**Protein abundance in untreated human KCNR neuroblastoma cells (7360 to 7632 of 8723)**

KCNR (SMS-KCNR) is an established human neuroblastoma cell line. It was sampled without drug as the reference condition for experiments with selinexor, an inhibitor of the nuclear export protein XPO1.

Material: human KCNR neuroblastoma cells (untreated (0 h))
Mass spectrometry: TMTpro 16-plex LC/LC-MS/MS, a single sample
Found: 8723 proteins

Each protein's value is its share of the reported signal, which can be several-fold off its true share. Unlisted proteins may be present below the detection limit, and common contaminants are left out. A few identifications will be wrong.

| Symbol | Description | Amount (ppm) |
| --- | --- | --- |
| SLC44A2 | Choline transporter-like protein 2 | 5.4 |
| GASK1B | Golgi-associated kinase 1B | 5.4 |
| PCDHA5 | Protocadherin alpha-5 | 5.4 |
| VMA22 | Vacuolar ATPase assembly protein VMA22 | 5.4 |
| RAD1 | Cell cycle checkpoint protein RAD1 | 5.4 |
| IRX5 | Iroquois-class homeodomain protein IRX-5 | 5.4 |
| RFX1 | MHC class II regulatory factor RFX1 | 5.4 |
| HASPIN | Serine/threonine-protein kinase haspin | 5.4 |
| RTL8A | Retrotransposon Gag-like protein 8A | 5.4 |
| CHEK2 | Serine/threonine-protein kinase Chk2 | 5.4 |
| BCAT2 | Branched-chain-amino-acid aminotransferase, mitochondrial | 5.4 |
| PNMA1 | Paraneoplastic antigen Ma1 | 5.4 |
| PDLIM7 | PDZ and LIM domain protein 7 | 5.4 |
| SUV39H1 | Histone-lysine N-methyltransferase SUV39H1 | 5.4 |
| SLC38A2 | Sodium-coupled neutral amino acid symporter 2 | 5.4 |
| NRXN2 | Neurexin-2 | 5.4 |
| HSCB | Iron-sulfur cluster co-chaperone protein HscB | 5.4 |
| PCDHAC2 | Protocadherin alpha-C2 | 5.4 |
| ABHD11 | sn-1-specific diacylglycerol lipase ABHD11 | 5.3 |
| KLHDC2 | Kelch domain-containing protein 2 | 5.3 |
| PPP2R3A | Serine/threonine-protein phosphatase 2A regulatory subunit B'' subunit alpha | 5.3 |
| CCDC61 | Centrosomal protein CCDC61 | 5.3 |
| SOX4 | Transcription factor SOX-4 | 5.3 |
| CDYL | Chromodomain Y-like protein | 5.3 |
| MIS18A | Protein Mis18-alpha | 5.3 |
| ERCC8 | DNA excision repair protein ERCC-8 | 5.3 |
| HSBP1 | Heat shock factor-binding protein 1 | 5.3 |
| ZC3H12C | Probable ribonuclease ZC3H12C | 5.3 |
| FAM83H | Protein FAM83H | 5.3 |
| NCEH1 | Neutral cholesterol ester hydrolase 1 | 5.3 |
| PDCD2L | Programmed cell death protein 2-like | 5.3 |
| B7Z2G3 | cDNA FLJ53317, highly similar to Band 4.1-like protein 3 | 5.3 |
| PTPRJ | Receptor-type tyrosine-protein phosphatase eta | 5.3 |
| MED9 | Mediator of RNA polymerase II transcription subunit 9 | 5.3 |
| SDHAF2 | Succinate dehydrogenase assembly factor 2, mitochondrial | 5.3 |
| OTUD5 | OTU domain-containing protein 5 | 5.3 |
| SAMSN1 | SAM domain-containing protein SAMSN-1 | 5.3 |
| PIAS2 | E3 SUMO-protein ligase PIAS2 | 5.3 |
| CENPI | Centromere protein I | 5.3 |
| IPO13 | Importin-13 | 5.3 |
| AEBP1 | Adipocyte enhancer-binding protein 1 | 5.3 |
| TACC1 | Transforming acidic coiled-coil-containing protein 1 | 5.3 |
| IFT57 | Intraflagellar transport protein 57 homolog | 5.3 |
| FBXO28 | F-box only protein 28 | 5.3 |
| MRC2 | C-type mannose receptor 2 | 5.3 |
| BTBD1 | BTB/POZ domain-containing protein 1 | 5.2 |
| DDR1 | Epithelial discoidin domain-containing receptor 1 | 5.2 |
| EEPD1 | Endonuclease/exonuclease/phosphatase family domain-containing protein 1 | 5.2 |
| REEP6 | Receptor expression-enhancing protein 6 | 5.2 |
| ZNF768 | Zinc finger protein 768 | 5.2 |
| KDM4C | Lysine-specific demethylase 4C | 5.2 |
| BTBD7 | BTB/POZ domain-containing protein 7 | 5.2 |
| FBXW7 | F-box/WD repeat-containing protein 7 | 5.2 |
| MAP2K5 | Dual specificity mitogen-activated protein kinase kinase 5 | 5.2 |
| GIGYF1 | GRB10-interacting GYF protein 1 | 5.2 |
| ACTR6 | Actin-related protein 6 | 5.2 |
| CNN2 | Calponin-2 | 5.2 |
| DGKI | Diacylglycerol kinase iota | 5.2 |
| B3KTW7 | cDNA FLJ38880 fis, clone MESAN2015401, highly similar to Homo sapiens ribulose-5-phosphate-epimerase | 5.2 |
| YIPF3 | Protein YIPF3 | 5.2 |
| PIP4P1 | Type 1 phosphatidylinositol 4,5-bisphosphate 4-phosphatase | 5.2 |
| MFHAS1 | Malignant fibrous histiocytoma-amplified sequence 1 | 5.2 |
| NMRAL1 | NmrA-like family domain-containing protein 1 | 5.2 |
| FBXO30 | F-box only protein 30 | 5.2 |
| PRKRIP1 | PRKR-interacting protein 1 | 5.2 |
| RAB3IP | Rab-3A-interacting protein | 5.1 |
| FMNL1 | Formin-like protein 1 | 5.1 |
| APBA3 | Amyloid-beta A4 precursor protein-binding family A member 3 | 5.1 |
| AGAP2 | Arf-GAP with GTPase, ANK repeat and PH domain-containing protein 2 | 5.1 |
| RALGPS2 | Ras-specific guanine nucleotide-releasing factor RalGPS2 | 5.1 |
| TSNARE1 | t-SNARE domain-containing protein 1 | 5.1 |
| STARD3 | StAR-related lipid transfer protein 3 | 5.1 |
| DCAF5 | DDB1- and CUL4-associated factor 5 | 5.1 |
| KIAA1958 | Uncharacterized protein KIAA1958 | 5.1 |
| ZNF569 | Zinc finger protein 569 | 5.1 |
| SDHC | Succinate dehydrogenase cytochrome b560 subunit, mitochondrial | 5.1 |
| FAN1 | Fanconi-associated nuclease 1 | 5.1 |
| EOGT | EGF domain-specific O-linked N-acetylglucosamine transferase | 5.1 |
| BTBD9 | BTB/POZ domain-containing protein 9 | 5.1 |
| EPHA4 | Ephrin type-A receptor 4 | 5.1 |
| WDR62 | WD repeat-containing protein 62 | 5.1 |
| MIGA2 | Mitoguardin 2 | 5.1 |
| E2F4 | Transcription factor E2F4 | 5.1 |
| KYAT1 | Kynurenine--oxoglutarate transaminase 1 | 5.1 |
| ZNF407 | Zinc finger protein 407 | 5.1 |
| RUNDC3B | RUN domain-containing protein 3B | 5.1 |
| TADA3 | Transcriptional adapter 3 | 5.1 |
| DPF3 | Zinc finger protein DPF3 | 5.1 |
| DNAJC16 | DnaJ homolog subfamily C member 16 | 5.1 |
| ANK1 | Ankyrin-1 | 5.1 |
| CENPO | Centromere protein O | 5 |
| LIN37 | Protein lin-37 homolog | 5 |
| ATXN7L1 | Ataxin-7-like protein 1 | 5 |
| CYB5R2 | NADH-cytochrome b5 reductase 2 | 5 |
| ROR1 | Inactive tyrosine-protein kinase transmembrane receptor ROR1 | 5 |
| TNS1 | Tensin-1 | 5 |
| ZNF616 | Zinc finger protein 616 | 5 |
| AMDHD2 | N-acetylglucosamine-6-phosphate deacetylase | 5 |
| SDR39U1 | Epimerase family protein SDR39U1 | 5 |
| ESCO2 | N-acetyltransferase ESCO2 | 5 |
| ZNHIT2 | Zinc finger HIT domain-containing protein 2 | 5 |
| FAM168A | Protein FAM168A | 5 |
| PRUNE2 | Protein prune homolog 2 | 5 |
| B4DH18 | VPS35 endosomal protein sorting factor-like | 5 |
| SLF1 | SMC5-SMC6 complex localization factor protein 1 | 5 |
| ARHGEF28 | Rho guanine nucleotide exchange factor 28 | 5 |
| MINDY1 | Ubiquitin carboxyl-terminal hydrolase MINDY-1 | 5 |
| TIGD1 | Tigger transposable element-derived protein 1 | 5 |
| SNRNP35 | U11/U12 small nuclear ribonucleoprotein 35 kDa protein | 5 |
| SHROOM3 | Protein Shroom3 | 5 |
| TMLHE | Trimethyllysine dioxygenase, mitochondrial | 5 |
| FCSK | L-fucose kinase | 5 |
| ANGPTL2 | Angiopoietin-related protein 2 | 5 |
| DYM | Dymeclin | 4.9 |
| MON1A | Vacuolar fusion protein MON1 homolog A | 4.9 |
| AMOTL1 | Angiomotin-like protein 1 | 4.9 |
| GALNS | N-acetylgalactosamine-6-sulfatase | 4.9 |
| PLEKHM3 | Pleckstrin homology domain-containing family M member 3 | 4.9 |
| STRADA | STE20-related kinase adapter protein alpha | 4.9 |
| VKORC1L1 | Vitamin-K-epoxide reductase (warfarin-sensitive) | 4.9 |
| BCAP29 | B-cell receptor-associated protein 29 | 4.9 |
| FBXL17 | F-box/LRR-repeat protein 17 | 4.9 |
| MNT | Max-binding protein MNT | 4.9 |
| E2F2 | Transcription factor E2F2 | 4.9 |
| PLEKHG4B | Pleckstrin homology domain-containing family G member 4B | 4.9 |
| B4E3L5 | cDNA FLJ54656, highly similar to Aryl hydrocarbon receptor nuclear translocator | 4.9 |
| RNF170 | E3 ubiquitin-protein ligase RNF170 | 4.9 |
| BBS9 | Protein PTHB1 | 4.9 |
| LPL | Lipoprotein lipase | 4.9 |
| ANO5 | Anoctamin-5 | 4.9 |
| CNOT6 | CCR4-NOT transcription complex subunit 6 | 4.9 |
| TIGD3 | Tigger transposable element-derived protein 3 | 4.9 |
| ZMAT5 | Zinc finger matrin-type protein 5 | 4.8 |
| MYNN | Myoneurin | 4.8 |
| ZFTA | Zinc finger translocation-associated protein | 4.8 |
| VPS37C | Vacuolar protein sorting-associated protein 37C | 4.8 |
| CELF5 | CUGBP Elav-like family member 5 | 4.8 |
| ATXN7L3 | Ataxin-7-like protein 3 | 4.8 |
| CDYL2 | Chromodomain Y-like protein 2 | 4.8 |
| CLN5 | Ceroid-lipofuscinosis neuronal protein 5 | 4.8 |
| MDM4 | Protein Mdm4 | 4.8 |
| LRRC8D | Volume-regulated anion channel subunit LRRC8D | 4.8 |
| MOCS1 | Molybdenum cofactor biosynthesis protein 1 | 4.8 |
| ZNF503 | Zinc finger protein 503 | 4.8 |
| ACYP2 | Acylphosphatase-2 | 4.8 |
| CNST | Consortin | 4.8 |
| LCMT2 | tRNA wybutosine-synthesizing protein 4 | 4.8 |
| RGL2 | Ral guanine nucleotide dissociation stimulator-like 2 | 4.8 |
| PHAF1 | Phagosome assembly factor 1 | 4.8 |
| MAGEE1 | Melanoma-associated antigen E1 | 4.8 |
| MIDN | Midnolin | 4.8 |
| H6PD | GDH/6PGL endoplasmic bifunctional protein | 4.8 |
| STARD7 | StAR-related lipid transfer protein 7, mitochondrial | 4.8 |
| STBD1 | Starch-binding domain-containing protein 1 | 4.8 |
| DLG4 | Disks large homolog 4 | 4.8 |
| ERCC4 | DNA repair endonuclease XPF | 4.8 |
| LMCD1 | LIM and cysteine-rich domains protein 1 | 4.8 |
| MAZ | Myc-associated zinc finger protein | 4.8 |
| IP6K1 | Inositol hexakisphosphate kinase 1 | 4.8 |
| TMEM131L | Transmembrane protein 131-like | 4.8 |
| FAM53C | Protein FAM53C | 4.8 |
| CTAGE1 | cTAGE family member 2 | 4.8 |
| CDAN1 | Codanin-1 | 4.8 |
| OPA3 | Optic atrophy 3 protein | 4.8 |
| TSPAN7 | Tetraspanin-7 | 4.8 |
| ASF1B | Histone chaperone ASF1B | 4.8 |
| ARSA | Arylsulfatase A | 4.8 |
| GLMN | Glomulin | 4.8 |
| LYRM2 | LYR motif-containing protein 2 | 4.8 |
| CGNL1 | Cingulin-like protein 1 | 4.8 |
| C3orf38 | Uncharacterized protein C3orf38 | 4.8 |
| TROAP | Tastin | 4.8 |
| TMEM94 | Transmembrane protein 94 | 4.7 |
| SULF2 | Extracellular sulfatase Sulf-2 | 4.7 |
| MTUS2 | Microtubule-associated tumor suppressor candidate 2 | 4.7 |
| ZNF746 | Zinc finger protein 746 | 4.7 |
| JADE3 | Protein Jade-3 | 4.7 |
| DIPK1A | Divergent protein kinase domain 1A | 4.7 |
| KXD1 | KxDL motif-containing protein 1 | 4.7 |
| PCBD2 | Pterin-4-alpha-carbinolamine dehydratase 2 | 4.7 |
| VPS28 | Vacuolar protein sorting-associated protein 28 homolog | 4.7 |
| LOC401327 | Similar to sequence-specific single-stranded-DNA-binding protein | 4.7 |
| CAPG | Macrophage-capping protein | 4.7 |
| HUS1 | Checkpoint protein HUS1 | 4.7 |
| POLR3G | DNA-directed RNA polymerase III subunit RPC7 | 4.7 |
| ZNF250 | Zinc finger protein 250 | 4.7 |
| WDR53 | WD repeat-containing protein 53 | 4.7 |
| STX4 | Syntaxin-4 | 4.7 |
| PANK2 | Pantothenate kinase 2, mitochondrial | 4.7 |
| RNASEH2C | Ribonuclease H2 subunit C | 4.7 |
| RXRB | Retinoic acid receptor RXR-beta | 4.7 |
| RHBDF2 | Inactive rhomboid protein 2 | 4.7 |
| CTF1 | Cardiotrophin-1 | 4.7 |
| DCAF15 | DDB1- and CUL4-associated factor 15 | 4.7 |
| RFLNA | Refilin-A | 4.7 |
| RAB27A | Ras-related protein Rab-27A | 4.7 |
| SHANK1 | SH3 and multiple ankyrin repeat domains protein 1 | 4.7 |
| ZNF385D | Zinc finger protein 385D | 4.7 |
| RNF181 | E3 ubiquitin-protein ligase RNF181 | 4.7 |
| DERL1 | Derlin-1 | 4.7 |
| PDGFRA | Platelet-derived growth factor receptor alpha | 4.7 |
| DHRS1 | Dehydrogenase/reductase SDR family member 1 | 4.7 |
| ANKRD13D | Ankyrin repeat domain-containing protein 13D | 4.7 |
| C2orf72 | Uncharacterized protein C2orf72 | 4.7 |
| SEMA4D | Semaphorin-4D | 4.7 |
| GPANK1 | G patch domain and ankyrin repeat-containing protein 1 | 4.6 |
| ZNF121 | Zinc finger protein 121 | 4.6 |
| TAF1B | TATA box-binding protein-associated factor RNA polymerase I subunit B | 4.6 |
| CEPT1 | Choline/ethanolaminephosphotransferase 1 | 4.6 |
| FAM184A | Protein FAM184A | 4.6 |
| ADAT1 | tRNA-specific adenosine deaminase 1 | 4.6 |
| TPST1 | Protein-tyrosine sulfotransferase 1 | 4.6 |
| RPP25 | Ribonuclease P protein subunit p25 | 4.6 |
| RERE | Arginine-glutamic acid dipeptide repeats protein | 4.6 |
| MED28 | Mediator of RNA polymerase II transcription subunit 28 | 4.6 |
| TYW1B | S-adenosyl-L-methionine-dependent tRNA 4-demethylwyosine synthase TYW1B | 4.6 |
| SLF2 | SMC5-SMC6 complex localization factor protein 2 | 4.6 |
| RBIS | Ribosomal biogenesis factor | 4.6 |
| FKBP9P1 | Putative FK506-binding protein 9-like protein | 4.6 |
| SALL2 | Sal-like protein 2 | 4.6 |
| PLEKHG2 | Pleckstrin homology domain-containing family G member 2 | 4.6 |
| COL4A2 | Collagen alpha-2(IV) chain | 4.6 |
| IRAK4 | Interleukin-1 receptor-associated kinase 4 | 4.6 |
| GLB1L2 | Beta-galactosidase-1-like protein 2 | 4.6 |
| UBR3 | E3 ubiquitin-protein ligase UBR3 | 4.6 |
| TBC1D10A | TBC1 domain family member 10A | 4.6 |
| FAM219A | Protein FAM219A | 4.5 |
| ATXN1L | Ataxin-1-like | 4.5 |
| TMT1A | Thiol S-methyltransferase TMT1A | 4.5 |
| MYLK | Myosin light chain kinase, smooth muscle | 4.5 |
| KCNK10 | Potassium channel subfamily K member 10 | 4.5 |
| BORCS8 | BLOC-1-related complex subunit 8 | 4.5 |
| RPP40 | Ribonuclease P protein subunit p40 | 4.5 |
| SHARPIN | Sharpin | 4.5 |
| NR3C1 | Glucocorticoid receptor | 4.5 |
| ZMYM6 | Zinc finger MYM-type protein 6 | 4.5 |
| STK32C | Serine/threonine-protein kinase 32C | 4.5 |
| SPHKAP | A-kinase anchor protein SPHKAP | 4.5 |
| IL6ST | Interleukin-6 receptor subunit beta | 4.5 |
| ZNF445 | Zinc finger protein 445 | 4.5 |
| ZBTB38 | Zinc finger and BTB domain-containing protein 38 | 4.5 |
| ARID5B | AT-rich interactive domain-containing protein 5B | 4.5 |
| ACOT8 | Acyl-coenzyme A thioesterase 8 | 4.5 |
| SLC39A7 | Zinc transporter SLC39A7 | 4.5 |
| MYRIP | Rab effector MyRIP | 4.5 |
| SLC30A7 | Zinc transporter 7 | 4.5 |
| SLX4 | Structure-specific endonuclease subunit SLX4 | 4.5 |
| FLYWCH1 | FLYWCH-type zinc finger-containing protein 1 | 4.5 |
| SGO2 | Shugoshin 2 | 4.4 |
| TRERF1 | Transcriptional-regulating factor 1 | 4.4 |
| FLJ00335 | FLJ00335 protein | 4.4 |
| NAALAD2 | N-acetylated-alpha-linked acidic dipeptidase 2 | 4.4 |
| STAMBPL1 | AMSH-like protease | 4.4 |
| MSL3B | MSL complex subunit 3B | 4.4 |
| SPRED2 | Sprouty-related, EVH1 domain-containing protein 2 | 4.4 |
| ABHD5 | 1-acylglycerol-3-phosphate O-acyltransferase ABHD5 | 4.4 |
| B7Z8Z9 | cDNA FLJ58721, highly similar to RAC-beta serine/threonine-protein kinase (EC2.7.11.1) | 4.4 |
| BCKDK | Branched-chain alpha-ketoacid dehydrogenase kinase | 4.4 |
| ABCD1 | ATP-binding cassette sub-family D member 1 | 4.4 |
| CREB5 | Cyclic AMP-responsive element-binding protein 5 | 4.4 |
| PTTG1 | Securin | 4.4 |
| ZFYVE27 | Protrudin | 4.4 |
| FOXO3B | Forkhead box protein O3B | 4.4 |
| BORCS5 | BLOC-1-related complex subunit 5 | 4.4 |
| PANK3 | Pantothenate kinase 3 | 4.4 |
| TRAFD1 | TRAF-type zinc finger domain-containing protein 1 | 4.4 |
| DIS3L | DIS3-like exonuclease 1 | 4.4 |
| PDCD2 | Programmed cell death protein 2 | 4.4 |
| PCDHB11 | Protocadherin beta-11 | 4.4 |
| DCTD | Deoxycytidylate deaminase | 4.4 |
| OPHN1 | Oligophrenin-1 | 4.4 |
| KAZN | Kazrin | 4.4 |
| MASTL | Serine/threonine-protein kinase greatwall | 4.4 |